DnaJ homolog subfamily C member 12 (DNAJC12), Homo sapiens [Q9UKB3]

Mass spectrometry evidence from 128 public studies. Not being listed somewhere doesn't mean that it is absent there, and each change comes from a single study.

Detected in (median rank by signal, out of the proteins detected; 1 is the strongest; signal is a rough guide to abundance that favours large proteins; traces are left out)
  RC-K8 cells | #2200 of 7800 (1 study)
  iPSC-derived midbrain dopaminergic neurons | #2200 of 6800 (2 studies, 1100 to 3300)
  MAST109 cells | #2800 of 8700 (1 study)
  KCNR cells | #3000 of 8700 (1 study)
  soleus muscle | #2500 of 5800 (1 study)
  keratinocytes | #2100 of 4000 (1 study)
  SW620 cells | #3000 of 7200 (2 studies, 2000 to 3900)
  HEK293 Flp-In cells | #3300 of 8400 (1 study)
  Ewing sarcoma xenograft tumors (Homo sapiens with Mus musculus) | #2700 of 5600 (1 study)
  cerebellum | #2000 of 2900 (1 study)
  Ramos cells | #3100 of 6800 (1 study)
  iPSC-derived dopaminergic neurons | #3600 of 8800 (1 study)
  pancreatic islets | #2800 of 5200 (2 studies, 2000 to 3600)
  Ewing sarcoma cells | #3300 of 7300 (1 study)
  MEG-01 cells | #3400 of 7400 (1 study)
  K562 cells | #3300 of 6900 (12 studies, middle half 3000 to 4000)
  Mast97 cells | #3700 of 8700 (1 study)
  Kasumi-1 cells | #2900 of 5000 (2 studies, 1700 to 4000)
  prefrontal cortex | #3700 of 8500 (1 study)
  SK-N-BE(2)-C cells | #2800 of 4700 (1 study)
  A673 cells | #3200 of 6300 (1 study)
  SK-N-BE(2) cells | #3300 of 6600 (2 studies, 3100 to 3500)
  Flp-In 293 cells | #3600 of 7700 (1 study)
  HEK293T cells | #3600 of 7600 (7 studies, 1500 to 5200)
  hippocampus | #2700 of 4100 (1 study)
  SH-SY5Y cells | #4000 of 8700 (7 studies, 1200 to 5000)
  A549 cells | #3700 of 7700 (8 studies, middle half 2700 to 4400)
  U937 cells | #3500 of 6400 (1 study)
  pancreatic neuroendocrine neoplasm | #3700 of 7000 (1 study)
  RKO cells | #3800 of 7000 (1 study)
  induced neurons | #4000 of 8000 (2 studies, 2200 to 5800)
  22Rv1 cells | #3300 of 5100 (1 study)
  LUHMES cells | #3200 of 4700 (2 studies, 2500 to 3900)
  kidney tubules | #3400 of 5000 (1 study)
  SK-N-BE(2) cells (Homo sapiens with Human alphaherpesvirus 3) | #3600 of 5600 (1 study)
  iPSC-derived neurons | #4000 of 6600 (1 study)
  HEK293 cells | #4200 of 7200 (15 studies, middle half 2800 to 4500)
  H460 cells | #4100 of 6500 (1 study)
  kidney tubulointerstitium | #4200 of 6800 (1 study)
  NCI-H2030 cells | #4000 of 6200 (1 study)
  NCI-H660 cells | #5000 of 9500 (1 study)
  A549-hACE2 cells | #4300 of 6700 (1 study)
  VL-17A cells | #4100 of 6100 (1 study)
  liver spheroids | #4100 of 5900 (1 study)
  SW480 cells | #4800 of 7900 (1 study)
  adrenal gland | #4300 of 6300 (1 study)
  A549-hACE2 cells (Homo sapiens with Severe acute respiratory syndrome coronavirus 2) | #4500 of 6700 (1 study)
  white matter | #4600 of 6900 (1 study)
  HepG2 cells | #5200 of 9000 (2 studies, 4600 to 5800)
  293T cells | #4900 of 7600 (1 study)
  293T cells (Homo sapiens with Severe acute respiratory syndrome coronavirus 2) | #4900 of 7600 (1 study)
  A-498 cells | #4900 of 7400 (1 study)
  MCF7 cells | #5000 of 7300 (1 study)
  hippocampal graft (Homo sapiens with Mus musculus) | #5100 of 7600 (1 study)
  BE(2)-C cells | #5100 of 7400 (1 study)
  iPSC-derived neural cells | #5300 of 8300 (1 study)
  lymphoma cell lines | #5700 of 9100 (1 study)
  lung | #5600 of 8800 (1 study)
  PSN1 cells | #5700 of 8900 (1 study)
  pancreatic tumor | #5300 of 7600 (1 study)
  T-REx-293 cells | #6000 of 8900 (1 study)

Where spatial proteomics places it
  cytosol | HEK293 cells, iNeurons, A549 cells
  cytosol, including cytoskeleton | HCC827 cells

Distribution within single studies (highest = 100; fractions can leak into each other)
  autonomic ganglia cancer cell lines 100, haematopoietic and lymphoid cancer cell lines 96, prostate cancer cell lines 59, bone cancer cell lines 58, down to thyroid cancer cells 7
  MCF7 cells 100, HCC1419 cells 73, SUM149PT cells 64, MDA-MB-157 cells 63, down to T47D cells 32
  MDA-MB-231 cells 100, SUM185PE cells 59, MDA-MB-453 cells 58, HCC1937 cells 57, down to HCC2157 cells 28
  TANOUE cells 100, MN-60 cells 99, ALL-PO cells 68, MOLT-16 cells 57, down to COG-LL-319h cells 8
  K562 cells 100, NCI-H2030 cells 33, MCF7 cells 15, SK-MEL-147 cells 10

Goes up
  NS1 G184R vs NS1 G184 virus (F103/M106 background), in human A549 cells: quantified only in FM G184R (n=6)
  3D culture vs 2D culture, in human C3A hepatocellular carcinoma cells: 6.4-fold (n=3)
  chronic heat stress 39 °C for 4 days vs 37 °C, wild type, in human HEK293T cells: 1.5-fold (n=3)
  MLN4924 vs DMSO in complete medium, in human HEK293T cells: 1.5-fold (n=4)
  Ngn2-induced neurons (18 days) vs hiPSCs, in human hiPSC-derived Ngn2-induced neurons vs human hiPSCs: quantified only in iN neurons (n=2)
  9 days of differentiation vs undifferentiated iPSCs, in human iPSC-derived NGN2-induced glial-free excitatory neurons (igNeurons) differentiated from iPSCs: quantified only in Day 9 (n=3)
  day 40 neurons vs undifferentiated iPSCs, in human iPSC-derived NGN2-induced glial-free excitatory neurons (igNeurons) differentiated from iPSCs: quantified only in Day 40 (n=3)
  long-term estrogen-deprived (LTED) vs parental, both serum-starved and unstimulated, in human MCF7 breast cancer cells: 1.8-fold (n=3)
  ALKAL2 (24 h) vs untreated, in human NB1 neuroblastoma cells: 1.6-fold (n=2)
  differentiation for 10 days vs undifferentiated, wild type, in human SH-SY5Y neuroblastoma cells: 1.8-fold (n=3)
  SW620 vs SW480 cells, in human SW620 colorectal adenocarcinoma cells vs human SW480 colorectal adenocarcinoma cells: 1.8-fold (n=3)

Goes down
  A. baumannii outer membrane vesicles (100 μg/ml, 3 h) vs PBS, in human A549 lung epithelial cells: 1.6-fold (n=5)
  cisplatin vs dimethylformamide vehicle, in human A549 lung carcinoma cells: 1.6-fold (n=5)
  doxycycline-induced EWSR1-ERG knockdown vs untreated, in human CHLA-25 Ewing sarcoma cells with doxycycline-inducible EWSR1-ERG shRNA: 2.3-fold (n=3)
  AAV5 triple transfection (72 h) vs mock transfection, in human FreeStyle 293-F (HEK293) suspension cells: 3.3-fold (n=3)
  BI03058451 (1 µM, 24 h) vs DMSO, in human HEK293 cells: 1.5-fold (n=3)
  cycloheximide (100 µg/ml, 24 h) vs DMSO, in human HEK293 cells: 1.5-fold (n=3)
  CC-885 (1 µM, 24 h) vs DMSO, in human HEK293 cells: 1.5-fold (n=3)
  doxycycline-induced SPG7 E409Q vs uninduced (DMSO), in human HEK cells with inducible His-tagged SPG7: 2-fold (n=5)
  MG132 vs DMSO in cysteine-free medium, in human HEK293T cells: 1.8-fold (n=4)
  JMJD5 knockout vs wild type, in human HepG2 cells: 1.6-fold (n=3)
  venetoclax-azacitidine resistant subline vs parental, in human HL-60 acute myeloid leukemia cells: 4-fold (n=4)
  CDS2 knockout vs control sgRNA, in human K562 leukemia cells: 1.6-fold (n=4)
  LIN28A overexpression vs empty vector, in human K562 cells stably transduced with a lentiviral vector: 1.6-fold (n=3)
  squamous cell carcinoma vs adenocarcinoma, in early-stage non-small cell lung cancer tumours: 1.9-fold (n=32)
  co-culture with MDA-MB-231 cells (24 h, Transwell) vs culture alone, in human MCF7 breast cancer cells: 1.4-fold (n=3)
  IFNγ (250 U/ml, 48 h) vs untreated, in human MD55A3 melanoma cells: quantified only in Untreated (n=2)
  ALKAL2 with lorlatinib vs ALKAL2 alone, 24 h, in human NB1 neuroblastoma cells: 1.6-fold (n=2)
  CTCF degradation by IAA (48 h) vs untreated, in human SEM B-cell acute lymphoblastic leukemia cells carrying an auxin-inducible degron on CTCF: 1.4-fold (n=3)
  differentiated vs undifferentiated, wild type, in human SH-SY5Y neuroblastoma cells: 3-fold (n=3)
  retinoic acid in 10% FBS for 6 days vs undifferentiated, in human SH-SY5Y neuroblastoma cells: 4.7-fold (n=3)
  retinoic acid then retinoic acid plus TPA in 10% FBS for 6 days vs undifferentiated, in human SH-SY5Y neuroblastoma cells: 2.9-fold (n=3)
  DOT1L inhibitor plus EZH2 inhibitor vs DMSO, in human SU-DHL-6 diffuse large B cell lymphoma cells: 4.9-fold (n=4)

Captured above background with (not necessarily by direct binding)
  RAF1-TurboID vs GFP-TurboID, both in full medium, in streptavidin pull-downs of biotinylated proteins from human cells with doxycycline-inducible TurboID fusions: 2.6-fold (n=3)
  RAF1-TurboID vs GFP-TurboID, both serum starved for 20 h, in streptavidin pull-downs of biotinylated proteins from human cells with doxycycline-inducible TurboID fusions: 2.6-fold (n=3)
  RAF1-TurboID vs GFP-TurboID, both amino acid starved for 30 min, in streptavidin pull-downs of biotinylated proteins from human cells with doxycycline-inducible TurboID fusions: 2.7-fold (n=3)
  RAF1 catalytic domain-TurboID vs GFP-TurboID, both in full medium, in streptavidin pull-downs of biotinylated proteins from human cells with doxycycline-inducible TurboID fusions: 2.5-fold (n=3); this study has 2 more such comparisons
  HA-miniTurboID-DPP9 S730A pull-down vs cells without bait, both with thapsigargin, in streptavidin pull-downs of biotinylated proteins from human HEK293 DPP9 knockout Flp-In T-REx cells: quantified only in mTB-DPP9 S730A bait (n=2)
  TwinStrep-AMPK alpha1 pull-down vs vector control pull-down, in Strep affinity pull-downs from human HEK293T cells: 13-fold (n=3)
  D-DAM21 pull-down vs L-DAM21 pull-down, in streptavidin pull-downs with biotinylated monobodies from human K562 cell lysate: 7.7-fold (n=3)

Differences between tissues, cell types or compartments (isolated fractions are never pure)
  hiPS cells vs HEK293 cells, both carrying inducible KRAB-dCas9, in Homo sapiens: 51-fold lower (n=3)
  islets vs exocrine tissue, non-pregnant, in Homo sapiens: 2.1-fold higher (n=6)
  RKO cells vs iPSCs, in Homo sapiens: 4.9-fold higher (n=3)